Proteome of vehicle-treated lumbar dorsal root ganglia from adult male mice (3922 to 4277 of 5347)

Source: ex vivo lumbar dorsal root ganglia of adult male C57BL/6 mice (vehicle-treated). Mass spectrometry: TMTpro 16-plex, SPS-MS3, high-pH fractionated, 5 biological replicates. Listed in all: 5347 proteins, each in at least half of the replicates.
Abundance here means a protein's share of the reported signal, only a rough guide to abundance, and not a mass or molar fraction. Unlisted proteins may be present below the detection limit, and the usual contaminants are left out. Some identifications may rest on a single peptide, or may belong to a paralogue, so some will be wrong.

Gpaa1 (GPI-anchor transamidase component GPAA1): 25 ppm; Hs2st1 (Heparan sulfate 2-O-sulfotransferase 1): 25 ppm; Actbl2 (Beta-actin-like protein 2): 25 ppm; Alg6 (Dolichyl pyrophosphate Man9GlcNAc2 alpha-1,3-glucosyltransferase): 25 ppm; Wdr26 (WD repeat-containing protein 26): 25 ppm; Irf3 (Interferon regulatory factor 3): 25 ppm; Maea (E3 ubiquitin-protein transferase MAEA): 25 ppm; Fam241a (Uncharacterized protein FAM241A): 25 ppm; Ublcp1 (Ubiquitin-like domain-containing CTD phosphatase 1): 25 ppm; Sdf2 (Stromal cell-derived factor 2): 25 ppm; Pde12 (2',5'-phosphodiesterase 12): 25 ppm; Smap2 (Stromal membrane-associated protein 2): 25 ppm; Dop1a (Protein DOP1A): 25 ppm; Bola1 (BolA-like protein 1): 25 ppm; D17h6s53e (Uncharacterized protein C6orf47 homolog): 25 ppm; Praf2 (PRA1 family protein 2): 25 ppm; Dcxr (L-xylulose reductase): 25 ppm; Psmd10 (26S proteasome non-ATPase regulatory subunit 10): 25 ppm; Aftph (Aftiphilin): 25 ppm; Agtpbp1 (Cytosolic carboxypeptidase 1): 25 ppm; Bnip3 (BCL2/adenovirus E1B 19 kDa protein-interacting protein 3): 25 ppm; Commd10 (COMM domain-containing protein 10): 24 ppm; Fxyd1 (Phospholemman): 24 ppm; Ssr1 (Translocon-associated protein subunit alpha): 24 ppm; Ids (Iduronate 2-sulfatase): 24 ppm.
Kit (Mast/stem cell growth factor receptor Kit): 24 ppm; Mt1 (Metallothionein-1): 24 ppm; Abca7 (ATP-binding cassette sub-family A member 7): 24 ppm; Usp20 (Ubiquitin carboxyl-terminal hydrolase 20): 24 ppm; Snrpb2 (U2 small nuclear ribonucleoprotein B''): 24 ppm; Cox20 (Cytochrome c oxidase assembly protein COX20, mitochondrial): 24 ppm; Mrpl32 (Large ribosomal subunit protein bL32m): 24 ppm; Rbm15 (RNA-binding protein 15): 24 ppm; Igf1r (Insulin-like growth factor 1 receptor): 24 ppm; Clec2l (C-type lectin domain family 2 member L): 24 ppm; Timm8b (Mitochondrial import inner membrane translocase subunit Tim8 B): 24 ppm; Brsk1 (Serine/threonine-protein kinase BRSK1): 24 ppm; Tfeb (Transcription factor EB): 24 ppm; Pde2a (cGMP-dependent 3',5'-cyclic phosphodiesterase): 24 ppm; Fbxl16 (F-box/LRR-repeat protein 16): 24 ppm; Cers1 (Ceramide synthase 1): 24 ppm; Csad (Cysteine sulfinic acid decarboxylase): 24 ppm; Serinc5 (Serine incorporator 5): 24 ppm; Fars2 (Phenylalanine--tRNA ligase, mitochondrial): 24 ppm; Med15 (Mediator of RNA polymerase II transcription subunit 15): 24 ppm; Sin3a (Paired amphipathic helix protein Sin3a): 24 ppm; Fam171a2 (Protein FAM171A2): 24 ppm; Podxl (Podocalyxin): 24 ppm; Cmip (C-Maf-inducing protein): 24 ppm; Celf6 (CUGBP Elav-like family member 6): 24 ppm.
Fam241b (Protein FAM241B): 24 ppm; Alkbh3 (Alpha-ketoglutarate-dependent dioxygenase alkB homolog 3): 24 ppm; Sult1a1 (Sulfotransferase 1A1): 24 ppm; Htra2 (Serine protease HTRA2, mitochondrial): 24 ppm; Nova1 (RNA-binding protein Nova-1): 24 ppm; Apoc1 (Apolipoprotein C-I): 24 ppm; Cyp2d11 (Cytochrome P450 2D11): 24 ppm; Eif2s3y (Eukaryotic translation initiation factor 2 subunit 3, Y-linked): 24 ppm; Carmil2 (Capping protein, Arp2/3 and myosin-I linker protein 2): 24 ppm; Bsdc1 (BSD domain-containing protein 1): 24 ppm; Celf1 (CUGBP Elav-like family member 1): 24 ppm; Cdk11b (Cyclin-dependent kinase 11B): 24 ppm; Rela (Transcription factor p65): 24 ppm; Mfap4 (Microfibril-associated glycoprotein 4): 24 ppm; Ap3m2 (AP-3 complex subunit mu-2): 24 ppm; Lmcd1 (LIM and cysteine-rich domains protein 1): 24 ppm; Sgtb (Small glutamine-rich tetratricopeptide repeat-containing protein beta): 24 ppm; Hmgn1 (Non-histone chromosomal protein HMG-14): 24 ppm; Angptl2 (Angiopoietin-related protein 2): 24 ppm; Kcnt1 (Potassium channel subfamily T member 1): 24 ppm; Poglut2 (Protein O-glucosyltransferase 2): 23 ppm; Cd276 (CD276 antigen): 23 ppm; Nmral1 (NmrA-like family domain-containing protein 1): 23 ppm; Card19 (Caspase recruitment domain-containing protein 19): 23 ppm; Snx16 (Sorting nexin-16): 23 ppm.
Slc5a6 (Sodium-dependent multivitamin transporter): 23 ppm; B3gat3 (Galactosylgalactosylxylosylprotein 3-beta-glucuronosyltransferase 3): 23 ppm; Brd4 (Bromodomain-containing protein 4): 23 ppm; Dph1 (2-(3-amino-3-carboxypropyl)histidine synthase subunit 1): 23 ppm; Palm3 (Paralemmin-3): 23 ppm; Dip2a (Disco-interacting protein 2 homolog A): 23 ppm; Dimt1 (Dimethyladenosine transferase): 23 ppm; Ankrd17 (Ankyrin repeat domain-containing protein 17): 23 ppm; Mxra7 (Matrix-remodeling-associated protein 7): 23 ppm; Fam234b (Protein FAM234B): 23 ppm; Rb1cc1 (RB1-inducible coiled-coil protein 1): 23 ppm; Raver1 (Ribonucleoprotein PTB-binding 1): 23 ppm; Gemin5 (Gem-associated protein 5): 23 ppm; Mink1 (Misshapen-like kinase 1): 23 ppm; Casp6 (Caspase-6): 23 ppm; Cav2 (Caveolin-2): 23 ppm; Pam16 (Mitochondrial import inner membrane translocase subunit TIM16): 23 ppm; Tubb6 (Tubulin beta-6 chain): 23 ppm; Pon1 (Serum paraoxonase/arylesterase 1): 23 ppm; Tmem267 (Transmembrane protein 267): 23 ppm; Borcs7 (BLOC-1-related complex subunit 7): 23 ppm; Dtd1 (D-aminoacyl-tRNA deacylase 1): 23 ppm; Aebp1 (Adipocyte enhancer-binding protein 1): 23 ppm; Erbb3 (Receptor tyrosine-protein kinase erbB-3): 23 ppm; Ppig (Peptidyl-prolyl cis-trans isomerase G): 23 ppm.
Glrx2 (Glutaredoxin-2, mitochondrial): 23 ppm; Sts (Steryl-sulfatase): 23 ppm; Stk4 (Serine/threonine-protein kinase 4): 23 ppm; Atpaf1 (ATP synthase mitochondrial F1 complex assembly factor 1): 23 ppm; Nck2 (Cytoplasmic protein NCK2): 23 ppm; Disp2 (Protein dispatched homolog 2): 23 ppm; Nbea (Neurobeachin): 23 ppm; Pcbp4 (Poly(rC)-binding protein 4): 23 ppm; Nradd (Death domain-containing membrane protein NRADD): 23 ppm; Focad (Focadhesin): 23 ppm; Tbce (Tubulin-specific chaperone E): 23 ppm; Calca (Calcitonin gene-related peptide 1): 23 ppm; Dctn5 (Dynactin subunit 5): 23 ppm; Slc29a1 (Equilibrative nucleoside transporter 1): 23 ppm; Galc (Galactocerebrosidase): 23 ppm; Arf2 (ADP-ribosylation factor 2): 23 ppm; Ivns1abp (Influenza virus NS1A-binding protein homolog): 23 ppm; Slc41a3 (Solute carrier family 41 member 3): 23 ppm; Becn1 (Beclin-1): 23 ppm; Nasp (Nuclear autoantigenic sperm protein): 23 ppm; Pld1 (Phospholipase D1): 23 ppm; Nectin2 (Nectin-2): 23 ppm; Ylpm1 (YLP motif-containing protein 1): 22 ppm; Cfb (Complement factor B): 22 ppm; Txndc15 (Thioredoxin domain-containing protein 15): 22 ppm.
Clic5 (Chloride intracellular channel protein 5): 22 ppm; Vnn1 (Pantetheinase): 22 ppm; Psmb8 (Proteasome subunit beta type-8): 22 ppm; Selenoo (Protein adenylyltransferase SelO, mitochondrial): 22 ppm; Cd177 (CD177 antigen): 22 ppm; Slc2a6 (Solute carrier family 2, facilitated glucose transporter member 6): 22 ppm; Tefm (Transcription elongation factor, mitochondrial): 22 ppm; Rilpl1 (RILP-like protein 1): 22 ppm; Otud6b (Deubiquitinase OTUD6B): 22 ppm; Heatr6 (HEAT repeat-containing protein 6): 22 ppm; Dap3 (Small ribosomal subunit protein mS29): 22 ppm; Exosc9 (Exosome complex component RRP45): 22 ppm; Ptprn2 (Receptor-type tyrosine-protein phosphatase N2): 22 ppm; Stx6 (Syntaxin-6): 22 ppm; Omg (Oligodendrocyte-myelin glycoprotein): 22 ppm; Nat8l (N-acetylaspartate synthetase): 22 ppm; Lmf1 (Lipase maturation factor 1): 22 ppm; Stx8 (Syntaxin-8): 22 ppm; Ugdh (UDP-glucose 6-dehydrogenase): 22 ppm; Rbfox2 (RNA binding protein fox-1 homolog 2): 22 ppm; Gdap1l1 (Ganglioside-induced differentiation-associated protein 1-like 1): 22 ppm; Pafah2 (Platelet-activating factor acetylhydrolase 2, cytoplasmic): 22 ppm; Svip (Small VCP/p97-interacting protein): 22 ppm; Mrpl51 (Large ribosomal subunit protein mL51): 22 ppm; Timp3 (Metalloproteinase inhibitor 3): 22 ppm.
Jpt1 (Jupiter microtubule associated homolog 1): 22 ppm; Lyz2 (Lysozyme C-2): 22 ppm; Thbd (Thrombomodulin): 22 ppm; Emb (Embigin): 22 ppm; Rbm10 (RNA-binding protein 10): 22 ppm; Slc9a9 (Sodium/hydrogen exchanger 9): 22 ppm; Mmp9 (Matrix metalloproteinase-9): 22 ppm; Hddc2 (5'-deoxynucleotidase HDDC2): 22 ppm; Setd1a (Histone-lysine N-methyltransferase SETD1A): 22 ppm; Dda1 (DET1- and DDB1-associated protein 1): 22 ppm; Mrps33 (Small ribosomal subunit protein mS33): 22 ppm; Gatd1 (Glutamine amidotransferase-like class 1 domain-containing protein 1): 22 ppm; Mrpl39 (Large ribosomal subunit protein mL39): 22 ppm; Mrps7 (Small ribosomal subunit protein uS7m): 22 ppm; Ceacam1 (Cell adhesion molecule CEACAM1): 22 ppm; Pkn1 (Serine/threonine-protein kinase N1): 22 ppm; Tmem165 (Putative divalent cation/proton antiporter TMEM165): 22 ppm; Mmp15 (Matrix metalloproteinase-15): 22 ppm; Rab3b (Ras-related protein Rab-3B): 22 ppm; Ppox (Protoporphyrinogen oxidase): 22 ppm; Herc4 (Probable E3 ubiquitin-protein ligase HERC4): 22 ppm; Dgkg (Diacylglycerol kinase gamma): 22 ppm; Gria4 (Glutamate receptor 4): 22 ppm; Olfml3 (Olfactomedin-like protein 3): 22 ppm; Rap1gap (Rap1 GTPase-activating protein 1): 22 ppm.
Xpot (Exportin-T): 21 ppm; Smim13 (Small integral membrane protein 13): 21 ppm; Memo1 (Protein MEMO1): 21 ppm; Cntfr (Ciliary neurotrophic factor receptor subunit alpha): 21 ppm; Npr2 (Atrial natriuretic peptide receptor 2): 21 ppm; Ercc1 (DNA excision repair protein ERCC-1): 21 ppm; Fam20b (Glycosaminoglycan xylosylkinase): 21 ppm; Sh3pxd2a (SH3 and PX domain-containing protein 2A): 21 ppm; Luc7l (Putative RNA-binding protein Luc7-like 1): 21 ppm; Pex5 (Peroxisomal targeting signal 1 receptor): 21 ppm; Ak4 (Adenylate kinase 4, mitochondrial): 21 ppm; Cobl (Protein cordon-bleu): 21 ppm; Kdelr2 (ER lumen protein-retaining receptor 2): 21 ppm; Uprt (Uracil phosphoribosyltransferase homolog): 21 ppm; Kirrel1 (Kin of IRRE-like protein 1): 21 ppm; Gfus (GDP-L-fucose synthase): 21 ppm; Upf2 (Regulator of nonsense transcripts 2): 21 ppm; Lrrc8b (Volume-regulated anion channel subunit LRRC8B): 21 ppm; Vps4a (Vacuolar protein sorting-associated protein 4A): 21 ppm; Reps2 (RalBP1-associated Eps domain-containing protein 2): 21 ppm; Abcb4 (Phosphatidylcholine translocator ABCB4): 21 ppm; Ptprj (Receptor-type tyrosine-protein phosphatase eta): 21 ppm; Ranbp10 (Ran-binding protein 10): 21 ppm; Ythdc1 (YTH domain-containing protein 1): 21 ppm; Atg9a (Autophagy-related protein 9A): 21 ppm.
Mboat1 (Membrane-bound glycerophospholipid O-acyltransferase 1): 21 ppm; Spats2 (Spermatogenesis-associated serine-rich protein 2): 21 ppm; Lpgat1 (Acyl-CoA:lysophosphatidylglycerol acyltransferase 1): 21 ppm; Lcn2 (Neutrophil gelatinase-associated lipocalin): 21 ppm; Ppp2r5b (Serine/threonine-protein phosphatase 2A 56 kDa regulatory subunit beta isoform): 21 ppm; Atp6ap2 (Renin receptor): 21 ppm; Cep170b (Centrosomal protein of 170 kDa protein B): 21 ppm; Rpl37 (Large ribosomal subunit protein eL37): 21 ppm; Ggcx (Vitamin K-dependent gamma-carboxylase): 21 ppm; Apoc2 (Apolipoprotein C-II): 21 ppm; Hras (GTPase HRas): 21 ppm; Slc6a5 (Sodium- and chloride-dependent glycine transporter 2): 21 ppm; Cybb (NADPH oxidase 2): 21 ppm; Gga1 (ADP-ribosylation factor-binding protein GGA1): 21 ppm; Cyp1b1 (Cytochrome P450 1B1): 21 ppm; Vipas39 (Spermatogenesis-defective protein 39 homolog): 21 ppm; Arfip2 (Arfaptin-2): 21 ppm; Tceal5 (Transcription elongation factor A protein-like 5): 21 ppm; Dzank1 (Double zinc ribbon and ankyrin repeat-containing protein 1): 21 ppm; Mtus1 (Microtubule-associated tumor suppressor 1 homolog): 21 ppm; Ttc3 (E3 ubiquitin-protein ligase TTC3): 20 ppm; Tmem41b (Transmembrane protein 41B): 20 ppm; Xxylt1 (Xyloside xylosyltransferase 1): 20 ppm; Qpctl (Glutaminyl-peptide cyclotransferase-like protein): 20 ppm; Dhx8 (ATP-dependent RNA helicase DHX8): 20 ppm.
Carnmt1 (Carnosine N-methyltransferase): 20 ppm; Phf5a (PHD finger-like domain-containing protein 5A): 20 ppm; Gale (UDP-glucose 4-epimerase): 20 ppm; Stard5 (StAR-related lipid transfer protein 5): 20 ppm; Ciao1 (Probable cytosolic iron-sulfur protein assembly protein CIAO1): 20 ppm; Slc36a1 (Proton-coupled amino acid transporter 1): 20 ppm; Ifit1 (Antiviral innate immune response effector IFIT1): 20 ppm; Syngr1 (Synaptogyrin-1): 20 ppm; Gsdma (Gasdermin-A): 20 ppm; Amdhd2 (N-acetylglucosamine-6-phosphate deacetylase): 20 ppm; Tmtc1 (Protein O-mannosyl-transferase TMTC1): 20 ppm; Snx17 (Sorting nexin-17): 20 ppm; Tlr3 (Toll-like receptor 3): 20 ppm; Snph (Syntaphilin): 20 ppm; Dym (Dymeclin): 20 ppm; Srd5a3 (Polyprenal reductase): 20 ppm; Palld (Palladin): 20 ppm; Fam107b (Protein FAM107B): 20 ppm; Lias (Lipoyl synthase, mitochondrial): 20 ppm; Dnmt1 (DNA (cytosine-5)-methyltransferase 1): 20 ppm; Gulp1 (PTB domain-containing engulfment adapter protein 1): 20 ppm; Atp6ap1 (V-type proton ATPase subunit S1): 20 ppm; Elp2 (Elongator complex protein 2): 20 ppm; Endog (Endonuclease G, mitochondrial): 20 ppm; Negr1 (Neuronal growth regulator 1): 20 ppm.
Mrpl21 (Large ribosomal subunit protein bL21m): 20 ppm; Fbxl15 (F-box/LRR-repeat protein 15): 20 ppm; Gpsm1 (G-protein-signaling modulator 1): 20 ppm; Ints7 (Integrator complex subunit 7): 20 ppm; Cyp4x1 (Cytochrome P450 4X1): 20 ppm; Rab4a (Ras-related protein Rab-4A): 20 ppm; Ap4e1 (AP-4 complex subunit epsilon-1): 20 ppm; Wdr18 (WD repeat-containing protein 18): 20 ppm; Slc49a4 (Solute carrier family 49 member 4): 20 ppm; Mapkap1 (Target of rapamycin complex 2 subunit MAPKAP1): 20 ppm; Arih2 (E3 ubiquitin-protein ligase ARIH2): 20 ppm; Ggact (Gamma-glutamylaminecyclotransferase): 20 ppm; Ogfod3 (2-oxoglutarate and iron-dependent oxygenase domain-containing protein 3): 20 ppm; Stag1 (Cohesin subunit SA-1): 20 ppm; Exosc7 (Exosome complex exonuclease RRP42): 19 ppm; Usp25 (Ubiquitin carboxyl-terminal hydrolase 25): 19 ppm; Limk1 (LIM domain kinase 1): 19 ppm; Zdhhc2 (Palmitoyltransferase ZDHHC2): 19 ppm; Lamtor2 (Ragulator complex protein LAMTOR2): 19 ppm; Pmfbp1 (Polyamine-modulated factor 1-binding protein 1): 19 ppm; Stk25 (Serine/threonine-protein kinase 25): 19 ppm; Pde10a (cAMP and cAMP-inhibited cGMP 3',5'-cyclic phosphodiesterase 10A): 19 ppm; Hdac6 (Protein deacetylase HDAC6): 19 ppm; Ptprc (Receptor-type tyrosine-protein phosphatase C): 19 ppm; Ciao2b (Cytosolic iron-sulfur assembly component 2B): 19 ppm.
Ube2g1 (Ubiquitin-conjugating enzyme E2 G1): 19 ppm; Eng (Endoglin): 19 ppm; Gmpr (GMP reductase 1): 19 ppm; Pafah1b3 (Platelet-activating factor acetylhydrolase IB subunit alpha1): 19 ppm; Sap18 (Histone deacetylase complex subunit SAP18): 19 ppm; Vamp3 (Vesicle-associated membrane protein 3): 19 ppm; Ube2i (SUMO-conjugating enzyme UBC9): 19 ppm; Lgals9 (Galectin-9): 19 ppm; Ark2n (Protein ARK2N): 19 ppm; Zbtb7a (Zinc finger and BTB domain-containing protein 7A): 19 ppm; Git2 (ARF GTPase-activating protein GIT2): 19 ppm; Arfrp1 (ADP-ribosylation factor-related protein 1): 19 ppm; Coro6 (Coronin-6): 19 ppm; Fcgr2 (Low affinity immunoglobulin gamma Fc region receptor II): 19 ppm; Sirt3 (NAD-dependent protein deacetylase sirtuin-3): 19 ppm; Prmt3 (Protein arginine N-methyltransferase 3): 19 ppm; Fbxo3 (F-box only protein 3): 19 ppm; Igfbp5 (Insulin-like growth factor-binding protein 5): 19 ppm; Msrb2 (Methionine-R-sulfoxide reductase B2, mitochondrial): 19 ppm; Lemd3 (Inner nuclear membrane protein Man1): 19 ppm; Gfpt1 (Glutamine--fructose-6-phosphate aminotransferase [isomerizing] 1): 19 ppm; Agfg2 (Arf-GAP domain and FG repeat-containing protein 2): 19 ppm; Dock4 (Dedicator of cytokinesis protein 4): 19 ppm; Rab22a (Ras-related protein Rab-22A): 19 ppm; Rbm42 (RNA-binding protein 42): 19 ppm.
Unc93b1 (Protein unc-93 homolog B1): 19 ppm; Alg13 (UDP-N-acetylglucosamine transferase subunit ALG13): 19 ppm; Cabp1 (Calcium-binding protein 1): 19 ppm; Braf (Serine/threonine-protein kinase B-raf): 19 ppm; Ddi2 (Protein DDI1 homolog 2): 19 ppm; Ldah (Lipid droplet-associated hydrolase): 19 ppm; Ntm (Neurotrimin): 19 ppm; Dtymk (Thymidylate kinase): 19 ppm; Map3k20 (Mitogen-activated protein kinase kinase kinase 20): 19 ppm; Rtn4rl2 (Reticulon-4 receptor-like 2): 18 ppm; Eva1b (Protein eva-1 homolog B): 18 ppm; Col4a1 (Collagen alpha-1(IV) chain): 18 ppm; Rpe (Ribulose-phosphate 3-epimerase): 18 ppm; Hook2 (Protein Hook homolog 2): 18 ppm; Fam219a (Protein FAM219A): 18 ppm; Mmgt1 (ER membrane protein complex subunit 5): 18 ppm; Pctp (Phosphatidylcholine transfer protein): 18 ppm; Serpina3n (Serine protease inhibitor A3N): 18 ppm; Fndc3b (Fibronectin type III domain-containing protein 3B): 18 ppm; Vps37a (Vacuolar protein sorting-associated protein 37A): 18 ppm; Stard13 (StAR-related lipid transfer protein 13): 18 ppm; Mif (Macrophage migration inhibitory factor): 18 ppm; Cfap410 (Cilia- and flagella-associated protein 410): 18 ppm; Pter (N-acetyltaurine hydrolase): 18 ppm; Mrps35 (Small ribosomal subunit protein mS35): 18 ppm.
Phyh (Phytanoyl-CoA dioxygenase, peroxisomal): 18 ppm; Tapt1 (Transmembrane anterior posterior transformation protein 1): 18 ppm; Cfap418 (Cilia- and flagella-associated protein 418): 18 ppm; Clpb (Mitochondrial disaggregase): 18 ppm; Tra2b (Transformer-2 protein homolog beta): 18 ppm; Nfia (Nuclear factor 1 A-type): 18 ppm; Mlip (Muscular LMNA-interacting protein): 18 ppm; Fbxo22 (F-box only protein 22): 18 ppm; Rab2b (Ras-related protein Rab-2B): 18 ppm; Tomm6 (Mitochondrial import receptor subunit TOM6 homolog): 18 ppm; Tmem38a (Trimeric intracellular cation channel type A): 18 ppm; Commd2 (COMM domain-containing protein 2): 18 ppm; Cpne5 (Copine-5): 18 ppm; Dohh (Deoxyhypusine hydroxylase): 18 ppm; Fgfr1 (Fibroblast growth factor receptor 1): 18 ppm; Edem3 (ER degradation-enhancing alpha-mannosidase-like protein 3): 18 ppm; Slc35a3 (UDP-N-acetylglucosamine transporter): 18 ppm; Lgals8 (Galectin-8): 18 ppm; Rab33b (Ras-related protein Rab-33B): 18 ppm; Cep41 (Centrosomal protein of 41 kDa): 18 ppm; Trim32 (E3 ubiquitin-protein ligase TRIM32): 18 ppm; Slc4a10 (Sodium-driven chloride bicarbonate exchanger): 18 ppm; Rab11a (Ras-related protein Rab-11A): 18 ppm; Tbl1xr1 (F-box-like/WD repeat-containing protein TBL1XR1): 18 ppm; Stxbp2 (Syntaxin-binding protein 2): 18 ppm.
Coq3 (Ubiquinone biosynthesis O-methyltransferase, mitochondrial): 18 ppm; Ptprg (Receptor-type tyrosine-protein phosphatase gamma): 18 ppm; Nudt22 (Uridine diphosphate glucose pyrophosphatase NUDT22): 18 ppm; Mfsd2a (Sodium-dependent lysophosphatidylcholine symporter 1): 18 ppm; Crtap (Cartilage-associated protein): 18 ppm; Cand2 (Cullin-associated NEDD8-dissociated protein 2): 18 ppm.